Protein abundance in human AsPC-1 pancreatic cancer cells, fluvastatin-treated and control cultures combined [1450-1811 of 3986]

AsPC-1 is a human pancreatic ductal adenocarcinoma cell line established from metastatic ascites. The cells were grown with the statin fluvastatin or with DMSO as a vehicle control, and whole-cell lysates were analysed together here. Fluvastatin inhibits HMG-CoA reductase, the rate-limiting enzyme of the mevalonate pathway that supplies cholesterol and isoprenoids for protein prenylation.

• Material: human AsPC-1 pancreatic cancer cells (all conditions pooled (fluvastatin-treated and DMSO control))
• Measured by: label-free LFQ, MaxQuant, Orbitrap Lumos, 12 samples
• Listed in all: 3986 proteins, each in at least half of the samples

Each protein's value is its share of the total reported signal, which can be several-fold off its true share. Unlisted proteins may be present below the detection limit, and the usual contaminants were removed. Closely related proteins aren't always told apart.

| Rank | Gene name | Abundance (ppm) |
| --- | --- | --- |
| 1450 | STAT6 | 65 |
| 1451 | SNW1 | 65 |
| 1452 | GORASP2 | 64 |
| 1453 | SURF4 | 64 |
| 1454 | BRIX1 | 64 |
| 1455 | RAP1GDS1 | 64 |
| 1456 | TNKS1BP1 | 64 |
| 1457 | SRSF10 | 64 |
| 1458 | CNP | 64 |
| 1459 | IFI35 | 64 |
| 1460 | OSBPL1A | 64 |
| 1461 | LCN2 | 64 |
| 1462 | CIAPIN1 | 64 |
| 1463 | MRPS22 | 64 |
| 1464 | KDM1A | 64 |
| 1465 | DNAJC2 | 63 |
| 1466 | PLBD1 | 63 |
| 1467 | OAS3 | 63 |
| 1468 | SUPT5H | 63 |
| 1469 | ISOC1 | 63 |
| 1470 | PPP4C | 63 |
| 1471 | HAGH | 63 |
| 1472 | ECI2 | 63 |
| 1473 | NIT1 | 62 |
| 1474 | TIAL1 | 62 |
| 1475 | UBQLN4 | 62 |
| 1476 | ENOPH1 | 62 |
| 1477 | TJP1 | 62 |
| 1478 | POLR2H | 62 |
| 1479 | RIDA | 62 |
| 1480 | PES1 | 62 |
| 1481 | SART1 | 62 |
| 1482 | LAMP1 | 62 |
| 1483 | TECR | 62 |
| 1484 | PARP1 | 61 |
| 1485 | CTBP2 | 61 |
| 1486 | GSDMD | 61 |
| 1487 | ITGA6 | 61 |
| 1488 | RUFY1 | 61 |
| 1489 | CDK5 | 61 |
| 1490 | TUBG1/TUBG2 | 61 |
| 1491 | HSPA14 | 61 |
| 1492 | RAB3GAP2 | 61 |
| 1493 | ADRM1 | 60 |
| 1494 | PCYOX1 | 60 |
| 1495 | ERAP1 | 60 |
| 1496 | CPSF7 | 60 |
| 1497 | SFXN1 | 60 |
| 1498 | NDUFV1 | 60 |
| 1499 | RIN1 | 60 |
| 1500 | RAE1 | 60 |
| 1501 | PTBP3 | 60 |
| 1502 | NUP98 | 60 |
| 1503 | SF3B6 | 60 |
| 1504 | MRPL15 | 60 |
| 1505 | SSR4 | 60 |
| 1506 | XPO5 | 60 |
| 1507 | DIS3 | 59 |
| 1508 | ZFR | 59 |
| 1509 | UPP1 | 59 |
| 1510 | ZC3H15 | 59 |
| 1511 | STAG2 | 59 |
| 1512 | TBL2 | 59 |
| 1513 | GTF2F2 | 59 |
| 1514 | EIF1AX/EIF1AY | 59 |
| 1515 | TOMM40 | 59 |
| 1516 | RPA2 | 59 |
| 1517 | WDR82 | 59 |
| 1518 | SUMO1 | 59 |
| 1519 | ERLIN1 | 58 |
| 1520 | TPD52 | 58 |
| 1521 | BAG2 | 58 |
| 1522 | AP2A1 | 58 |
| 1523 | ZC3HAV1 | 58 |
| 1524 | ARF4 | 58 |
| 1525 | CHTOP | 58 |
| 1526 | NELFB | 58 |
| 1527 | ATP6V1C1 | 58 |
| 1528 | TXNL1 | 58 |
| 1529 | MRI1 | 58 |
| 1530 | PSMG1 | 58 |
| 1531 | PPM1F | 58 |
| 1532 | SLC25A6 | 58 |
| 1533 | DCTD | 58 |
| 1534 | DYNC1LI2 | 58 |
| 1535 | TPMT | 58 |
| 1536 | FAT1 | 58 |
| 1537 | ARHGEF1 | 58 |
| 1538 | PPP4R1 | 57 |
| 1539 | SOD2 | 57 |
| 1540 | GBF1 | 57 |
| 1541 | XPOT | 57 |
| 1542 | CHMP5 | 57 |
| 1543 | RSU1 | 57 |
| 1544 | SHC1 | 57 |
| 1545 | MMS19 | 57 |
| 1546 | HAS1 | 57 |
| 1547 | GIGYF2 | 57 |
| 1548 | YARS2 | 57 |
| 1549 | STAM | 56 |
| 1550 | EPS8 | 56 |
| 1551 | USP9X | 56 |
| 1552 | RFC5 | 56 |
| 1553 | MYBBP1A | 56 |
| 1554 | ERLIN2 | 56 |
| 1555 | MAP1S | 56 |
| 1556 | DNMT1 | 56 |
| 1557 | NDRG3 | 56 |
| 1558 | ARHGEF5 | 56 |
| 1559 | NUP133 | 56 |
| 1560 | NHERF2 | 56 |
| 1561 | IGBP1 | 56 |
| 1562 | IVD | 56 |
| 1563 | LXN | 56 |
| 1564 | CSNK2A2 | 56 |
| 1565 | CRK | 56 |
| 1566 | ENDOD1 | 56 |
| 1567 | TRIP12 | 55 |
| 1568 | CORO7 | 55 |
| 1569 | HEATR1 | 55 |
| 1570 | WASHC5 | 55 |
| 1571 | KDM3B | 55 |
| 1572 | GMDS | 55 |
| 1573 | HSPA12A | 55 |
| 1574 | ANLN | 55 |
| 1575 | PSMB8 | 55 |
| 1576 | SHPK | 55 |
| 1577 | RABL6 | 55 |
| 1578 | LACTB2 | 55 |
| 1579 | IAH1 | 55 |
| 1580 | WASL | 55 |
| 1581 | PDAP1 | 54 |
| 1582 | CLIC4 | 54 |
| 1583 | TOMM70 | 54 |
| 1584 | CTNNB1 | 54 |
| 1585 | TNFRSF6B | 54 |
| 1586 | PECR | 54 |
| 1587 | CUL1 | 54 |
| 1588 | GALK2 | 54 |
| 1589 | PRPF40A | 54 |
| 1590 | ZNRD2 | 54 |
| 1591 | ACOX1 | 54 |
| 1592 | GNG12 | 54 |
| 1593 | RRP12 | 53 |
| 1594 | RRM2 | 53 |
| 1595 | POLD1 | 53 |
| 1596 | BID | 53 |
| 1597 | PRKAB1 | 53 |
| 1598 | SDCBP | 53 |
| 1599 | LETM1 | 53 |
| 1600 | GMPPB | 53 |
| 1601 | PDS5B | 53 |
| 1602 | PRMT3 | 52 |
| 1603 | ADNP | 52 |
| 1604 | PYCR1 | 52 |
| 1605 | PNN | 52 |
| 1606 | RFC2 | 52 |
| 1607 | CHERP | 52 |
| 1608 | HK2 | 52 |
| 1609 | NMD3 | 52 |
| 1610 | HNRNPLL | 52 |
| 1611 | UBE3A | 52 |
| 1612 | ARFGEF2 | 52 |
| 1613 | CRYL1 | 52 |
| 1614 | VTA1 | 52 |
| 1615 | NPLOC4 | 52 |
| 1616 | PRPSAP2 | 52 |
| 1617 | NHP2 | 51 |
| 1618 | TIMM44 | 51 |
| 1619 | PRRC2C | 51 |
| 1620 | NNT | 51 |
| 1621 | ATP2B1 | 51 |
| 1622 | MARCKS | 51 |
| 1623 | CPVL | 51 |
| 1624 | BCKDK | 51 |
| 1625 | CSTF3 | 51 |
| 1626 | IMPA1 | 51 |
| 1627 | ZNF622 | 51 |
| 1628 | TBC1D15 | 51 |
| 1629 | CPSF1 | 51 |
| 1630 | TM9SF3 | 51 |
| 1631 | TMEM43 | 50 |
| 1632 | PPP2R5D | 50 |
| 1633 | VPS4B | 50 |
| 1634 | SERPINE2 | 50 |
| 1635 | HERC4 | 50 |
| 1636 | TRA2A | 50 |
| 1637 | CRAT | 50 |
| 1638 | ATP6V1E1 | 50 |
| 1639 | CLPX | 50 |
| 1640 | DGKA | 49 |
| 1641 | PTK2 | 49 |
| 1642 | PCNP | 49 |
| 1643 | LIG1 | 49 |
| 1644 | AFDN | 49 |
| 1645 | OSBPL8 | 49 |
| 1646 | CSTF1 | 49 |
| 1647 | PPFIBP1 | 49 |
| 1648 | SELENBP1 | 49 |
| 1649 | PPID | 49 |
| 1650 | ARFGAP2 | 49 |
| 1651 | NCAPG | 49 |
| 1652 | RBM12 | 49 |
| 1653 | PTCD3 | 48 |
| 1654 | NUP155 | 48 |
| 1655 | PRRC1 | 48 |
| 1656 | PSMD9 | 48 |
| 1657 | THUMPD1 | 48 |
| 1658 | WASF2 | 48 |
| 1659 | OSTF1 | 48 |
| 1660 | RNPS1 | 48 |
| 1661 | NUP50 | 48 |
| 1662 | PPFIA1 | 48 |
| 1663 | CPSF3 | 48 |
| 1664 | STK26 | 48 |
| 1665 | CSNK1A1 | 48 |
| 1666 | MRPS7 | 48 |
| 1667 | FAM98B | 48 |
| 1668 | MRPL45 | 48 |
| 1669 | EMG1 | 48 |
| 1670 | UBAP2 | 48 |
| 1671 | WDR43 | 48 |
| 1672 | CTNNBL1 | 48 |
| 1673 | RPA3 | 48 |
| 1674 | CWF19L1 | 48 |
| 1675 | C8orf82 | 48 |
| 1676 | DYNLRB1/DYNLRB2 | 48 |
| 1677 | GRK2 | 48 |
| 1678 | TRMT10C | 48 |
| 1679 | PTER | 48 |
| 1680 | ALDH1B1 | 47 |
| 1681 | AGL | 47 |
| 1682 | FADD | 47 |
| 1683 | WDR11 | 47 |
| 1684 | ZNF326 | 47 |
| 1685 | TIMM13 | 47 |
| 1686 | SH3GLB1 | 47 |
| 1687 | EPPK1 | 47 |
| 1688 | GTF3C1 | 47 |
| 1689 | DCTN4 | 47 |
| 1690 | VPS28 | 47 |
| 1691 | LLGL2 | 47 |
| 1692 | DCXR | 47 |
| 1693 | SEH1L | 47 |
| 1694 | SH2D4A | 47 |
| 1695 | PPIL3 | 47 |
| 1696 | MEAK7 | 47 |
| 1697 | ILKAP | 46 |
| 1698 | GMPPA | 46 |
| 1699 | ACTR1B | 46 |
| 1700 | STK4 | 46 |
| 1701 | SHMT1 | 46 |
| 1702 | KIF2A | 46 |
| 1703 | SCYL1 | 46 |
| 1704 | BCAR1 | 46 |
| 1705 | SSH3 | 46 |
| 1706 | BCAT2 | 46 |
| 1707 | ARHGAP12 | 46 |
| 1708 | LAMTOR1 | 46 |
| 1709 | SCRIB | 46 |
| 1710 | PPIF | 46 |
| 1711 | IDH3B | 46 |
| 1712 | PTRHD1 | 46 |
| 1713 | TPP1 | 46 |
| 1714 | TNPO3 | 46 |
| 1715 | FCHO2 | 46 |
| 1716 | CKS1B | 45 |
| 1717 | WBP11 | 45 |
| 1718 | RAB18 | 45 |
| 1719 | GSN | 45 |
| 1720 | EHBP1 | 45 |
| 1721 | CES2 | 45 |
| 1722 | PLOD1 | 45 |
| 1723 | MRPL3 | 45 |
| 1724 | TAOK3 | 45 |
| 1725 | MPRIP | 45 |
| 1726 | MAP2K3 | 45 |
| 1727 | SON | 45 |
| 1728 | MRPL37 | 45 |
| 1729 | TFAM | 44 |
| 1730 | EXOSC10 | 44 |
| 1731 | FAF2 | 44 |
| 1732 | GBA1 | 44 |
| 1733 | LPGAT1 | 44 |
| 1734 | NUDCD2 | 44 |
| 1735 | EEA1 | 44 |
| 1736 | QDPR | 44 |
| 1737 | YAP1 | 44 |
| 1738 | ANXA13 | 44 |
| 1739 | NGEF | 44 |
| 1740 | OXSR1 | 44 |
| 1741 | NOL6 | 44 |
| 1742 | CTSZ | 44 |
| 1743 | LONP1 | 44 |
| 1744 | HSD17B11 | 44 |
| 1745 | BCAS2 | 43 |
| 1746 | COPS8 | 43 |
| 1747 | UNC45A | 43 |
| 1748 | UBL4A | 43 |
| 1749 | NUDT1 | 43 |
| 1750 | UFL1 | 43 |
| 1751 | COL17A1 | 43 |
| 1752 | POLR2E | 43 |
| 1753 | NIFK | 43 |
| 1754 | DECR2 | 43 |
| 1755 | UFD1 | 43 |
| 1756 | SRRM1 | 43 |
| 1757 | ATP1B3 | 43 |
| 1758 | BCL10 | 43 |
| 1759 | PLAA | 43 |
| 1760 | TMX1 | 43 |
| 1761 | SEC22B | 43 |
| 1762 | SMNDC1 | 43 |
| 1763 | NOP10 | 42 |
| 1764 | GMFB | 42 |
| 1765 | KGD4 | 42 |
| 1766 | RAB35 | 42 |
| 1767 | XRCC4 | 42 |
| 1768 | NDUFS3 | 42 |
| 1769 | ARPC5L | 42 |
| 1770 | MRPS27 | 42 |
| 1771 | SCARB2 | 42 |
| 1772 | NT5C | 42 |
| 1773 | RAB11FIP1 | 42 |
| 1774 | EXOC1 | 42 |
| 1775 | EIF2B4 | 42 |
| 1776 | REEP5 | 42 |
| 1777 | FIP1L1 | 42 |
| 1778 | AASDHPPT | 42 |
| 1779 | MRPL44 | 42 |
| 1780 | NUB1 | 42 |
| 1781 | RELA | 41 |
| 1782 | EML2 | 41 |
| 1783 | DNAJC7 | 41 |
| 1784 | MSRA | 41 |
| 1785 | ME2 | 41 |
| 1786 | LRBA | 41 |
| 1787 | SNX8 | 41 |
| 1788 | FMR1 | 41 |
| 1789 | MAPK3 | 41 |
| 1790 | PGM3 | 41 |
| 1791 | LSM8 | 41 |
| 1792 | AGPS | 41 |
| 1793 | PPIL1 | 41 |
| 1794 | ROCK1 | 41 |
| 1795 | THOC6 | 41 |
| 1796 | METTL1 | 41 |
| 1797 | CBR3 | 41 |
| 1798 | GATAD2B | 40 |
| 1799 | DLG3 | 40 |
| 1800 | SPAG9 | 40 |
| 1801 | SARS2 | 40 |
| 1802 | RFC3 | 40 |
| 1803 | ABCF2 | 40 |
| 1804 | PAIP1 | 40 |
| 1805 | YTHDF2 | 40 |
| 1806 | HNMT | 40 |
| 1807 | NUBP1 | 40 |
| 1808 | MTPN | 40 |
| 1809 | NFKB1 | 40 |
| 1810 | NDUFS2 | 40 |
| 1811 | HGH1 | 40 |